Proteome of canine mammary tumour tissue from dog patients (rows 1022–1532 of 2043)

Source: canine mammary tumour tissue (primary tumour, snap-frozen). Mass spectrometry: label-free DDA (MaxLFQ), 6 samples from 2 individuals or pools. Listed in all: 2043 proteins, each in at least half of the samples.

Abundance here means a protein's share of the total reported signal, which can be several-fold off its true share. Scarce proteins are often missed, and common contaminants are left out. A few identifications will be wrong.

| gene | description | abundance (ppm) |
| --- | --- | --- |
| PRKAA1 | Acetyl-CoA carboxylase kinase | 100 |
| EIF3L | Eukaryotic translation initiation factor 3 subunit L | 100 |
| ARFIP1 | ADP ribosylation factor interacting protein 1 | 100 |
| CSTB | Cystatin B | 100 |
| PCYOX1L | Prenylcysteine oxidase 1 like | 99 |
| MYO1D | Unconventional myosin-Id | 99 |
| CHI3L1 | Chitinase-3-like protein 1 | 99 |
| EEFSEC | Eukaryotic elongation factor, selenocysteine-tRNA specific | 99 |
| DHRS7 | Dehydrogenase/reductase 7 | 99 |
| MFAP5 | Microfibril associated protein 5 | 99 |
| SNRPD2 | Small nuclear ribonucleoprotein Sm D2 | 99 |
| IGFBP5 | Insulin-like growth factor-binding protein 5 | 98 |
| STIM1 | Stromal interaction molecule 1 | 98 |
| MOGS | Mannosyl-oligosaccharide glucosidase | 98 |
| MLEC | Malectin | 98 |
| TARS2 | Threonyl-tRNA synthetase | 98 |
| NDUFS2 | Complex I-49kD | 98 |
| RAVER1 | Uncharacterized protein | 98 |
| IPO7 | Importin 7 | 97 |
| SERPING1 | Serpin family G member 1 | 97 |
| PPFIBP1 | PPFIA binding protein 1 | 97 |
| AP2M1 | AP-2 complex subunit mu | 97 |
| ILF2 | Interleukin enhancer binding factor 2 | 97 |
| VPS26B | VPS26, retromer complex component B | 97 |
| SGTA | Small glutamine-rich tetratricopeptide repeat-containing protein alpha | 96 |
| ACAT1 | Acetyl-CoA acetyltransferase 1 | 96 |
| CTPS2 | CTP synthase | 96 |
| EFTUD2 | 116 kDa U5 small nuclear ribonucleoprotein component | 96 |
| EOGT | EGF domain-specific O-linked N-acetylglucosamine transferase | 96 |
| DNM1L | Dynamin-1-like protein | 96 |
| PSPH | O-phosphoserine phosphohydrolase | 96 |
| DAG1 | Dystroglycan 1 | 96 |
| EFEMP2 | EGF containing fibulin extracellular matrix protein 2 | 95 |
| HADHA | Enoyl-CoA hydratase | 95 |
| ECI1 | Enoyl-CoA delta isomerase 1 | 95 |
| WASF2 | Wiskott-Aldrich syndrome protein family member | 95 |
| USO1 | General vesicular transport factor p115 | 94 |
| ITGB2 | Integrin beta | 94 |
| LOC608680 | UBC core domain-containing protein | 94 |
| LDHB | L-lactate dehydrogenase | 94 |
| ALPL | Alkaline phosphatase | 93 |
| ITIH5 | Inter-alpha-trypsin inhibitor heavy chain 5 | 93 |
| DPYD | Dihydropyrimidine dehydrogenase | 93 |
| ITPR3 | Inositol 1,4,5-trisphosphate receptor type 3 | 93 |
| CD34 | Hematopoietic progenitor cell antigen CD34 | 93 |
| STX7 | Syntaxin 7 | 93 |
| PDP1 | Pyruvate dehyrogenase phosphatase catalytic subunit 1 | 93 |
| NPEPL1 | Aminopeptidase like 1 | 93 |
| HYI | Hydroxypyruvate isomerase (putative) | 92 |
| CNPY4 | Canopy FGF signaling regulator 4 | 92 |
| VPS4B | Vesicle-fusing ATPase | 92 |
| PRMT5 | Protein arginine N-methyltransferase 5 | 91 |
| SERPINA5 | Serpin family A member 5 | 91 |
| P2RX7 | P2X purinoceptor | 91 |
| PSMB10 | Proteasome subunit beta | 91 |
| SYNPO2 | Synaptopodin 2 | 91 |
| CUL3 | Cullin 3 | 90 |
| MACF1 | Microtubule actin crosslinking factor 1 | 90 |
| SLC12A2 | Solute carrier family 12 member 2 | 90 |
| GALK2 | Galactokinase 2 | 90 |
| VPS26C | VPS26 endosomal protein sorting factor C | 90 |
| SLC3A2 | Aamy domain-containing protein | 90 |
| AFG3L2 | AFG3 like matrix AAA peptidase subunit 2 | 90 |
| RCN3 | Reticulocalbin 3 | 90 |
| U2SURP | U2 snRNP associated SURP domain containing | 89 |
| PPP1R1B |  | 89 |
| AMPD2 | AMP deaminase | 89 |
| A0A5F4CVK3 | PNP_UDP_1 domain-containing protein | 88 |
| HGS | Hepatocyte growth factor-regulated tyrosine kinase substrate | 88 |
| DNASE2 | Deoxyribonuclease II | 88 |
| LRPAP1 | LDL receptor related protein associated protein 1 | 87 |
| NAP1L1 | Nucleosome assembly protein 1 like 1 | 86 |
| USP9X | USP domain-containing protein | 86 |
| CHD4 | DNA helicase | 86 |
| CYP4F22 | Cytochrome P450 family 4 subfamily F member 22 | 86 |
| PNMT | Phenylethanolamine N-methyltransferase | 86 |
| NSUN2 | NOL1/NOP2/Sun domain family member 2 | 86 |
| ROCK2 | Rho-associated protein kinase | 85 |
| LRBA | LPS responsive beige-like anchor protein | 85 |
| CSDE1 | Cold shock domain containing E1 | 85 |
| SMTN | Smoothelin | 85 |
| ARFGAP2 | ADP ribosylation factor GTPase activating protein 2 | 85 |
| PACSIN2 | Protein kinase C and casein kinase substrate in neurons 2 | 85 |
| PTPN6 | Tyrosine-protein phosphatase non-receptor type | 85 |
| FKBP10 | Peptidylprolyl isomerase | 84 |
| THBS4 | Thrombospondin 4 | 84 |
| PNN | Pinin | 84 |
| CCT8 | CCT-theta | 84 |
| IDH3G | Isocitrate dehydrogenase | 84 |
| SUOX | Sulfite oxidase | 83 |
| HSPA12B | Heat shock protein family A (Hsp70) member 12B | 83 |
| LYZ | Lysozyme C, spleen isozyme | 83 |
| PDCD6IP | Programmed cell death 6 interacting protein | 83 |
| ARRB1 | Arrestin beta 1 | 83 |
| HSDL2 | Hydroxysteroid dehydrogenase like 2 | 83 |
| BRK1 | BRICK1 subunit of SCAR/WAVE actin nucleating complex | 83 |
| MPRIP | Myosin phosphatase Rho interacting protein | 82 |
| NMRAL1 | NmrA like redox sensor 1 | 82 |
| PRPS1 | Phosphoribosyl pyrophosphate synthetase 1 | 82 |
| A0A5F4CH63 | Ig-like domain-containing protein | 82 |
| A0A5F4BTM1 | Ig-like domain-containing protein | 82 |
| ALDH16A1 | Aldehyde dehydrogenase family 16 member A1 | 82 |
| NUDT3 | Nudix hydrolase 3 | 82 |
| PTPRK | Protein-tyrosine-phosphatase | 82 |
| PFKM | ATP-dependent 6-phosphofructokinase, muscle type | 82 |
| TNPO3 | Transportin 3 | 82 |
| DLA-79 | Ig-like domain-containing protein | 81 |
| RAB35 | RAB35, member RAS oncogene family | 81 |
| NECTIN2 | Nectin cell adhesion molecule 2 | 81 |
| ILVBL | 2-hydroxyacyl-CoA lyase 2 | 81 |
| YES1 | Tyrosine-protein kinase Yes | 81 |
| GCLC | Gamma-ECS | 81 |
| RELL1 | RELT like 1 | 80 |
| SIGMAR1 | Sigma 1-type opioid receptor | 80 |
| AARSD1 | Uncharacterized protein | 80 |
| EIF2S2 | Eukaryotic translation initiation factor 2 subunit beta | 80 |
| LMCD1 | LIM and cysteine rich domains 1 | 80 |
| ARF4 | ADP ribosylation factor 4 | 80 |
| SFN | Stratifin | 80 |
| NAPA | NSF attachment protein alpha | 80 |
| UNC45A | Unc-45 myosin chaperone A | 80 |
| SRPRA | Signal recognition particle receptor subunit alpha | 80 |
| CD248 | CD248 molecule | 79 |
| ESD | S-formylglutathione hydrolase | 79 |
| DERL1 | Derlin | 79 |
| TPD52L2 | TPD52 like 2 | 79 |
| CNN3 | Calponin | 79 |
| PITHD1 | PITH domain containing 1 | 79 |
| HNRNPL | Heterogeneous nuclear ribonucleoprotein L | 79 |
| CLIC4 | Chloride intracellular channel protein | 79 |
| FKBP15 | Peptidylprolyl isomerase | 79 |
| PDXK | Pyridoxal kinase | 78 |
| UBE2L6 | Ubiquitin conjugating enzyme E2 L6 | 78 |
| PMPCA | Alpha-MPP | 78 |
| TMPO | Thymopoietin | 78 |
| ATP6AP1 | ATPase H+ transporting accessory protein 1 | 78 |
| SEC23IP | SEC23 interacting protein | 78 |
| A0A5F4C494 | MICOS complex subunit | 78 |
| RBM39 | RNA binding motif protein 39 | 78 |
| FAH | Fumarylacetoacetase | 77 |
| SMARCA5 | SWI/SNF related, matrix associated, actin dependent regulator of chromatin, subfamily a, member 5 | 77 |
| AGO1 | Argonaute RISC component 1 | 77 |
| NCBP1 | Nuclear cap binding protein subunit 1 | 77 |
| NXN | Nucleoredoxin | 77 |
| ACAT2 | Acetyl-CoA acetyltransferase 2 | 77 |
| STUB1 | STIP1 homology and U-box containing protein 1 | 76 |
| PELP1 | Modulator of non-genomic activity of estrogen receptor | 76 |
| MICAL1 | F-actin monooxygenase | 76 |
| RPLP0 | 60S acidic ribosomal protein P0 | 76 |
| SORBS2 | Sorbin and SH3 domain containing 2 | 76 |
| TMOD2 | Tropomodulin 2 | 76 |
| CGN | Cingulin | 76 |
| ATP6V0D1 | V-type proton ATPase subunit | 76 |
| ACAD11 | Acyl-CoA dehydrogenase family member 11 | 76 |
| DDX5 | DEAD box protein 5 | 75 |
| COPG2 | Coatomer subunit gamma | 75 |
| NAGA | Alpha-galactosidase | 75 |
| ADA | Adenosine aminohydrolase | 75 |
| STAT6 | Signal transducer and activator of transcription | 75 |
| ADSS2 | Adenylosuccinate synthetase isozyme 2 | 75 |
| LSM8 | U6 snRNA-associated Sm-like protein LSm8 | 75 |
| HNRNPR | Heterogeneous nuclear ribonucleoprotein R | 75 |
| ME2 | Malic enzyme | 75 |
| SUCLA2 | Succinate--CoA ligase | 75 |
| PABPN1 | Bcl-2-like protein 2 | 75 |
| OSGEP | Probable tRNA N6-adenosine threonylcarbamoyltransferase | 75 |
| DIAPH1 | Diaphanous related formin 1 | 75 |
| CRKL | CRK like proto-oncogene, adaptor protein | 75 |
| NCSTN | Nicastrin | 74 |
| VPS29 | Vacuolar protein sorting-associated protein 29 | 74 |
| TBL2 | Transducin beta like 2 | 74 |
| PARVA | Parvin alpha | 74 |
| CHID1 | Chitinase domain containing 1 | 74 |
| GMPS | Glutamine amidotransferase | 74 |
| SBDS | Ribosome maturation protein SBDS | 74 |
| KIF13B | Kinesin family member 13B | 73 |
| ADPGK | ADP dependent glucokinase | 73 |
| KARS1 | Lysine--tRNA ligase | 73 |
| MCU | Calcium uniporter protein | 73 |
| EFCAB8 | APC-binding protein EB1 | 73 |
| ACADSB | Acyl-CoA dehydrogenase short/branched chain | 73 |
| NCKAP1 | NCK associated protein 1 | 73 |
| GPS1 | G protein pathway suppressor 1 | 73 |
| RBM3 | RNA binding motif protein 3 | 73 |
| UMPS | OMPdecase | 73 |
| PXDN | Peroxidase | 73 |
| SLC27A3 | Solute carrier family 27 member 3 | 73 |
| EVPL | Envoplakin | 73 |
| FBLIM1 | Filamin binding LIM protein 1 | 73 |
| LAMC2 | Laminin subunit gamma 2 | 72 |
| GAPVD1 | GTPase activating protein and VPS9 domains 1 | 72 |
| SEC24C | SEC24 homolog C, COPII coat complex component | 72 |
| LOC479912 | Glutathione transferase | 72 |
| TWF1 | Twinfilin actin binding protein 1 | 72 |
| STAT5A | Signal transducer and activator of transcription | 72 |
| UFD1 | Ubiquitin recognition factor in ER associated degradation 1 | 72 |
| SART3 | Spliceosome associated factor 3, U4/U6 recycling protein | 72 |
| POLR2H | RNA polymerase II subunit H | 72 |
| GCAT | Glycine C-acetyltransferase | 72 |
| UROD | Uroporphyrinogen decarboxylase | 71 |
| SF3A3 | Matrin-type domain-containing protein | 71 |
| ATP6V1D | V-type proton ATPase subunit D | 71 |
| CPSF1 | Cleavage and polyadenylation specific factor 1 | 71 |
| COASY | Coenzyme A synthase | 71 |
| TUBB2A | Tubulin beta chain | 71 |
| GRHPR | Glyoxylate and hydroxypyruvate reductase | 71 |
| EIF4G2 | Eukaryotic translation initiation factor 4 gamma 2 | 71 |
| LRPPRC | Leucine rich pentatricopeptide repeat containing | 71 |
| ARPC1B | Actin-related protein 2/3 complex subunit | 71 |
| CYB5A | Cytochrome b5 heme-binding domain-containing protein | 71 |
| VDAC1 | Voltage-dependent anion-selective channel protein 1 | 71 |
| UBE2M | Ubiquitin conjugating enzyme E2 M | 71 |
| NAA15 | N(alpha)-acetyltransferase 15, NatA auxiliary subunit | 71 |
| NEK9 | NIMA related kinase 9 | 70 |
| DIS3 | DIS3 homolog, exosome endoribonuclease and 3-5 exoribonuclease | 70 |
| LSS | Terpene cyclase/mutase family member | 70 |
| RTCA | RNA 3-terminal phosphate cyclase | 70 |
| TCEA1 | Transcription elongation factor A1 | 70 |
| BPGM | Phosphoglycerate mutase | 70 |
| CASK | Calcium/calmodulin dependent serine protein kinase | 70 |
| GNA13 | G protein subunit alpha 13 | 69 |
| TOM1 | Target of myb1 membrane trafficking protein | 69 |
| DBN1 | Drebrin 1 | 69 |
| VWA1 | von Willebrand factor A domain containing 1 | 69 |
| ABCF1 | ATP binding cassette subfamily F member 1 | 69 |
| CTTN | Cortactin | 69 |
| RPS15A | 40S ribosomal protein S15a | 69 |
| FH | Fumarate hydratase, mitochondrial | 69 |
| XRN2 | 5-3 exoribonuclease | 69 |
| ACAD9 | Acyl-CoA dehydrogenase family member 9 | 68 |
| SCRIB | Scribble planar cell polarity protein | 68 |
| ERLEC1 | Endoplasmic reticulum lectin 1 | 68 |
| SUSD2 | Sushi domain containing 2 | 67 |
| ADH4 | Alcohol dehydrogenase 4 (class II), pi polypeptide | 67 |
| USP14 | Ubiquitin carboxyl-terminal hydrolase | 67 |
| ADRM1 | Adhesion regulating molecule 1 | 67 |
| THBS3 | Thrombospondin 3 | 67 |
| EPS8L1 | EPS8 like 1 | 67 |
| COLGALT1 | Collagen beta(1-O)galactosyltransferase 1 | 67 |
| EEA1 | Early endosome antigen 1 | 67 |
| SUPT5H | Transcription elongation factor SPT5 | 66 |
| F9 | Coagulation factor IX | 66 |
| ARPC1A | Actin-related protein 2/3 complex subunit | 66 |
| BAX | BCL2 associated X, apoptosis regulator | 66 |
| CHDH | Choline dehydrogenase | 66 |
| F12 | Coagulation factor XII | 66 |
| EIF5A | Eukaryotic translation initiation factor 5A | 66 |
| CCDC22 | Coiled-coil domain-containing protein 22 | 66 |
| EIF6 | Eukaryotic translation initiation factor 6 | 66 |
| PARP1 |  | 66 |
| HNRNPLL | Heterogeneous nuclear ribonucleoprotein L like | 66 |
| RPL14 | 60S ribosomal protein L14 | 66 |
| SRSF9 | Serine and arginine rich splicing factor 9 | 66 |
| SNX6 | Sorting nexin 6 | 66 |
| VPS28 | Vacuolar protein sorting-associated protein 28 homolog | 66 |
| ITGA1 | Integrin subunit alpha 1 | 65 |
| TPP2 | Tripeptidyl-peptidase 2 | 65 |
| MAN2A1 | Mannosidase alpha class 2A member 1 | 65 |
| ACTR1B | Actin related protein 1B | 65 |
| UBE2K | E2 ubiquitin-conjugating enzyme | 65 |
| LPCAT2 | Lysophosphatidylcholine acyltransferase 2 | 65 |
| NAGLU | N-acetyl-alpha-glucosaminidase | 65 |
| HMOX1 | Heme oxygenase | 64 |
| BAG3 | BCL2 associated athanogene 3 | 64 |
| RPRD1B | Regulation of nuclear pre-mRNA domain containing 1B | 64 |
| ADAM10 | Disintegrin and metalloproteinase domain-containing protein 10 | 64 |
| RAB27A | Ras-related protein Rab-27A | 64 |
| C1H9orf64 | Queuosine salvage protein | 64 |
| FOLH1 | Uncharacterized protein | 64 |
| TMEM256 | Uncharacterized protein | 64 |
| GHITM | Growth hormone inducible transmembrane protein | 64 |
| NDUFB10 | Complex I-PDSW | 64 |
| STXBP2 | Syntaxin-binding protein 2 | 64 |
| NUP155 | Nucleoporin 155 | 64 |
| S100A12 | Protein S100 | 64 |
| PMPCB |  | 64 |
| CASP6 | Caspase 6 | 63 |
| TJP3 | Tight junction protein ZO-3 | 63 |
| RRAS2 | RAS related 2 | 63 |
| CKMT1A | Creatine kinase | 63 |
| PRCP | Prolylcarboxypeptidase | 63 |
| RBM14 | RNA binding motif protein 14 | 63 |
| ZYX | Zyxin | 63 |
| PDXDC1 | Pyridoxal dependent decarboxylase domain containing 1 | 63 |
| GNL1 | G protein nucleolar 1 (putative) | 62 |
| CHL1 | Cell adhesion molecule L1 like | 62 |
| MYO6 | Unconventional myosin-6 | 62 |
| BSG | Basigin | 62 |
| FCSK | Fucose kinase | 62 |
| MECR | Mitochondrial trans-2-enoyl-CoA reductase | 62 |
| CCDC47 | Coiled-coil domain-containing protein 47 | 62 |
| PARP3 |  | 62 |
| ELL | Inositol-3-phosphate synthase 1 | 61 |
| PLPBP | Pyridoxal phosphate homeostasis protein | 61 |
| TPBG | Trophoblast glycoprotein | 61 |
| LOC484960 | Anaphylatoxin-like domain-containing protein | 61 |
| H9GWR8 | Uncharacterized protein | 61 |
| RPS3A | 40S ribosomal protein S3a | 61 |
| MX1 | Interferon-induced GTP-binding protein Mx1 | 61 |
| POLR2B | DNA-directed RNA polymerase subunit beta | 60 |
| SORBS3 | Sorbin and SH3 domain containing 3 | 60 |
| C7H1orf116 | Chromosome 7 C1orf116 homolog | 60 |
| NIT1 | Nitrilase 1 | 60 |
| ELMO1 | Engulfment and cell motility 1 | 60 |
| FXR1 | FMR1 autosomal homolog 1 | 59 |
| GIT1 |  | 59 |
| APMAP | Adipocyte plasma membrane-associated protein | 59 |
| SET | Uncharacterized protein | 59 |
| TMLHE | Epsilon-trimethyllysine 2-oxoglutarate dioxygenase | 59 |
| ITIH3 | Inter-alpha-trypsin inhibitor heavy chain 3 | 59 |
| LAMA4 | Laminin subunit alpha 4 | 59 |
| SYNJ2BP | PDZ domain-containing protein | 58 |
| DDX23 | RNA helicase | 58 |
| SRP68 | Signal recognition particle subunit SRP68 | 58 |
| OLFM4 | Olfactomedin 4 | 58 |
| SMARCA4 | SWI/SNF related, matrix associated, actin dependent regulator of chromatin, subfamily a, member 4 | 57 |
| CTBP2 | C-terminal binding protein 2 | 57 |
| PKP3 | Plakophilin 3 | 57 |
| GTF2I | General transcription factor IIi | 57 |
| PAICS | AIR carboxylase | 57 |
| TUBG1 | Tubulin gamma-1 chain | 56 |
| PIN1 | Peptidyl-prolyl cis-trans isomerase | 56 |
| MGP | Matrix Gla protein | 56 |
| CDH3 | Cadherin 3 | 56 |
| LOXL3 | Lysyl oxidase homolog | 56 |
| PTPN23 | Protein tyrosine phosphatase non-receptor type 23 | 56 |
| PTGES2 | Microsomal prostaglandin E synthase 2 | 56 |
| TRA2B | Transformer 2 beta homolog | 56 |
| NUDC | Nuclear distribution protein C homolog | 55 |
| HADH | Hydroxyacyl-CoA dehydrogenase | 55 |
| PPM1A | Protein-serine/threonine phosphatase | 55 |
| LOC479922 | Alpha-amylase | 55 |
| SLC25A10 | Uncharacterized protein | 55 |
| GPD1L | Glycerol-3-phosphate dehydrogenase | 55 |
| XRCC5 | X-ray repair cross complementing 5 | 55 |
| DYNC1I2 | Dynein cytoplasmic 1 intermediate chain 2 | 55 |
| PROS1 | Vitamin K-dependent protein S | 55 |
| HS1BP3 | HCLS1 binding protein 3 | 55 |
| DHRS13 | Flotillin | 55 |
| PRKAR2B | Protein kinase cAMP-dependent type II regulatory subunit beta | 54 |
| C5orf34 | Chromosome 5 open reading frame 34 | 54 |
| SHTN1 | Shootin-1 | 54 |
| SH3BGRL | SH3 domain-binding glutamic acid-rich-like protein | 54 |
| AP3M1 | AP-3 complex subunit mu-1 | 54 |
| RILPL1 | Rab interacting lysosomal protein like 1 | 54 |
| SMAD3 | Mothers against decapentaplegic homolog | 54 |
| SRPRB | Signal recognition particle receptor subunit beta | 54 |
| ACSF2 | Acyl-CoA synthetase family member 2 | 54 |
| A0A5F4D9A1 | SpaA domain-containing protein | 54 |
| PLOD3 | Procollagen-lysine 5-dioxygenase | 54 |
| GPRC5D | G protein-coupled receptor class C group 5 member D | 54 |
| AP1S1 | AP complex subunit sigma | 53 |
| SEC23B | Protein transport protein SEC23 | 53 |
| UCHL5 | Ubiquitin carboxyl-terminal hydrolase | 53 |
| LOC611915 | Uncharacterized protein | 53 |
| PLRG1 | Pleiotropic regulator 1 | 53 |
| XRCC6 | ATP-dependent DNA helicase 2 subunit 1 | 53 |
| CYRIB | Family with sequence similarity 49 member B | 53 |
| SPAG9 | Sperm associated antigen 9 | 53 |
| MYO1B | Myosin IB | 53 |
| PORCN | Porcupine O-acyltransferase | 53 |
| CAVIN1 | Caveolae associated protein 1 | 53 |
| PDS5A | Uncharacterized protein | 53 |
| CD151 | Tetraspanin | 52 |
| NUP205 | Nucleoporin 205 | 52 |
| PPP3CB | Serine/threonine-protein phosphatase | 52 |
| B3GAT3 | Galactosylgalactosylxylosylprotein 3-beta-glucuronosyltransferase | 52 |
| CDIPT | CDP-diacylglycerol--inositol 3-phosphatidyltransferase | 52 |
| LOC100855871 | Uncharacterized protein | 52 |
| TNS2 | Tensin 2 | 52 |
| MAP1B | Microtubule associated protein 1B | 52 |
| COPS4 | COP9 signalosome complex subunit 4 | 52 |
| TRADD | Tumor necrosis factor receptor type 1-associated DEATH domain protein | 52 |
| RPE | Ribulose-phosphate 3-epimerase | 52 |
| GBF1 | Golgi brefeldin A resistant guanine nucleotide exchange factor 1 | 52 |
| NRM | Nuclear envelope membrane protein | 51 |
| IARS2 | Isoleucyl-tRNA synthetase | 51 |
| MISP3 | MISP family member 3 | 51 |
| LLGL1 | LLGL scribble cell polarity complex component 1 | 51 |
| ITPR1 | Inositol 1,4,5-trisphosphate receptor type 1 | 51 |
| PSMD9 | 26S proteasome non-ATPase regulatory subunit 9 | 51 |
| ARHGEF2 | Rho guanine nucleotide exchange factor 2 | 51 |
| HTATIP2 | HIV-1 Tat interactive protein 2 | 51 |
| PNPO | Pyridoxal 5-phosphate synthase | 51 |
| EXOC7 | Exocyst complex component 7 | 51 |
| ENDOD1 | Endonuclease domain containing 1 | 51 |
| UBE2O | Ubiquitin conjugating enzyme E2 O | 51 |
| ECHDC2 | Enoyl-CoA hydratase domain containing 2 | 51 |
| SCEL | Sciellin | 50 |
| HDAC6 | Histone deacetylase 6 | 50 |
| NT5C2 | 5-nucleotidase, cytosolic II | 50 |
| EML3 | EMAP like 3 | 50 |
| MAN2C1 | Alpha-mannosidase | 50 |
| NLRX1 | NLR family member X1 | 50 |
| ATP6V0A1 | V-type proton ATPase subunit a | 50 |
| UBE2Z | Ubiquitin conjugating enzyme E2 Z | 50 |
| PTMA | Uncharacterized protein | 50 |
| TM9SF4 | Transmembrane 9 superfamily member | 50 |
| ISG15 | ISG15 ubiquitin like modifier | 50 |
| PLIN4 | Perilipin 4 | 50 |
| ALDH3B1 | Aldehyde dehydrogenase | 50 |
| CLUH | Clustered mitochondria protein homolog | 50 |
| LYN | Tyrosine-protein kinase | 50 |
| NECTIN4 | Nectin cell adhesion molecule 4 | 49 |
| PITPNA | Phosphatidylinositol transfer protein alpha | 49 |
| WARS1 |  | 49 |
| SERPINA1 | Serpin family A member 1 | 49 |
| EXOC4 | Exocyst complex component Sec8 | 49 |
| SNX2 | Sorting nexin-2 | 49 |
| DCTN4 | Dynactin subunit 4 | 49 |
| VPS26A | VPS26, retromer complex component A | 49 |
| P3H1 | Procollagen-proline 3-dioxygenase | 49 |
| NAE1 | NEDD8-activating enzyme E1 regulatory subunit | 49 |
| COMMD2 | COMM domain containing 2 | 48 |
| DYRK3 | Non-specific serine/threonine protein kinase | 48 |
| ERMP1 | Endoplasmic reticulum metallopeptidase 1 | 48 |
| TES | Testin | 48 |
| TMED9 | Transmembrane p24 trafficking protein 9 | 48 |
| RPL18A | 60S ribosomal protein L18a | 48 |
| FARSA | Phenylalanine--tRNA ligase | 48 |
| CUTA | CutA divalent cation tolerance homolog | 48 |
| ATP13A1 | Cation-transporting ATPase | 48 |
| DHODH | Dihydroorotate dehydrogenase (quinone), mitochondrial | 48 |
| FAM98B | Family with sequence similarity 98 member B | 48 |
| TCF25 | Transcription factor 25 | 48 |
| VTN | Uncharacterized protein | 47 |
| SAMM50 | SAMM50 sorting and assembly machinery component | 47 |
| THBS2 | Thrombospondin 2 | 47 |
| ARSA | Arylsulfatase A | 47 |
| NCOA5 | Nuclear receptor coactivator 5 | 47 |
| DDX39A | RNA helicase | 47 |
| COMMD4 | COMM domain containing 4 | 47 |
| FGL2 | Fibrinogen like 2 | 47 |
| LOC609365 | Uncharacterized protein | 47 |
| PPP2R5E | Serine/threonine-protein phosphatase 2A 56 kDa regulatory subunit | 47 |
| NUP160 | Nucleoporin 160 | 47 |
| PTPRC | Protein-tyrosine-phosphatase | 47 |
| PCMT1 | Protein-L-isoaspartate O-methyltransferase | 47 |
| LSR | Lipolysis stimulated lipoprotein receptor | 46 |
| PRMT1 | Protein arginine methyltransferase 1 | 46 |
| GNAS | Guanine nucleotide-binding protein G(s) subunit alpha | 46 |
| GABPA | GA binding protein transcription factor subunit alpha | 46 |
| PTER | Parathion hydrolase-related protein | 46 |
| TRAPPC3 | Trafficking protein particle complex subunit | 46 |
| NFKB2 | Nuclear factor kappa B subunit 2 | 46 |
| KDM1A | Lysine-specific histone demethylase | 46 |
| TMED4 | Transmembrane p24 trafficking protein 4 | 46 |
| PCCA | Propanoyl-CoA:carbon dioxide ligase subunit alpha | 46 |
| SEPHS1 | Selenide, water dikinase | 46 |
| FBN2 | Fibrillin 2 | 46 |
| RABIF | RAB interacting factor | 46 |
| PLA2G4A | Phospholipase A2 | 46 |
| MCM6 | DNA helicase | 45 |
| POLDIP2 | DNA polymerase delta interacting protein 2 | 45 |
| GSTP1 | GST class-pi | 45 |
| PLCB3 | 1-phosphatidylinositol 4,5-bisphosphate phosphodiesterase | 45 |
| PEX11B | Peroxisomal biogenesis factor 11 beta | 45 |
| CHKB | Choline kinase beta | 45 |
| TRIM56 | Tripartite motif containing 56 | 45 |
| DNAJC11 | DnaJ heat shock protein family (Hsp40) member C11 | 45 |
| SEC14L4 | SEC14 like lipid binding 4 | 45 |
| DIP2B | Disco interacting protein 2 homolog B | 45 |
| MCM3 | DNA helicase | 45 |
| EMC1 | ER membrane protein complex subunit 1 | 45 |
| HSPE1-MOB4 | HSPE1-MOB4 readthrough | 45 |
| PRKCD | Protein kinase C delta type | 45 |
| PCYT1A | Phosphate cytidylyltransferase 1, choline, alpha | 44 |
| LAMA3 | Laminin subunit alpha 3 | 44 |
| VPS18 | Vacuolar protein sorting-associated protein 18 homolog | 44 |
| MMP9 | Matrix metalloproteinase-9 | 44 |
| LLGL2 | LLGL scribble cell polarity complex component 2 | 44 |
| H9GW77 | Uncharacterized protein | 44 |
| PLD2 | Phospholipase | 44 |
| NDUFB4 | Complex I-B15 | 44 |
| SEL1L | SEL1L adaptor subunit of ERAD E3 ubiquitin ligase | 44 |
| PLAA | Phospholipase A2 activating protein | 43 |
| PSMB6 | Proteasome subunit beta | 43 |
| PRPF31 | Pre-mRNA-processing factor 31 | 43 |
| CYB5R1 | NADH-cytochrome b5 reductase | 43 |
| FDXR | NADPH:adrenodoxin oxidoreductase, mitochondrial | 43 |
| HEXA | Beta-N-acetylhexosaminidase | 43 |
| LRRC40 | Leucine rich repeat containing 40 | 43 |
| PECAM1 | Platelet and endothelial cell adhesion molecule 1 | 43 |
| EPCAM | Epithelial cell adhesion molecule | 43 |
| ABCC11 | ATP binding cassette subfamily C member 11 | 43 |
| IPO4 | Importin 4 | 43 |
| GFRA1 | GDNF family receptor alpha-1 | 43 |
| ECHS1 | Enoyl-CoA hydratase, short chain 1 | 43 |
| LMO7 | LIM domain 7 | 42 |
| EXOSC6 | Exosome component 6 | 42 |
| GALNS | N-acetylgalactosamine-6-sulfatase | 42 |
| LOC612025 | Saposin B-type domain-containing protein | 42 |
| NELFB | Negative elongation factor complex member B | 42 |
| SLC45A2 | Solute carrier family 45 member 2 | 42 |
| NES | Nestin | 42 |
| RANBP2 | RAN binding protein 2 | 42 |
| HAT1 | Histone acetyltransferase type B catalytic subunit | 42 |
| FKBP3 | Peptidylprolyl isomerase | 42 |
| SVIL | Supervillin | 42 |
| IGSF3 | Immunoglobulin superfamily member 3 | 41 |
| PPP1R12A | Protein phosphatase 1 regulatory subunit | 41 |
| MMP2 | 72 kDa gelatinase | 41 |
| RPS12 | 40S ribosomal protein S12 | 41 |
| HPCAL1 | Hippocalcin like 1 | 41 |
| CWC27 | CWC27 spliceosome associated cyclophilin | 41 |
| EPPK1 | Uncharacterized protein | 41 |
| TOP2B | DNA topoisomerase 2 | 41 |
| COMTD1 | Catechol-O-methyltransferase domain containing 1 | 41 |
| TPMT | Thiopurine S-methyltransferase | 41 |
| PDLIM1 | PDZ and LIM domain 1 | 41 |
| CYP2R1 | Cytochrome P450 family 2 subfamily R member 1 | 41 |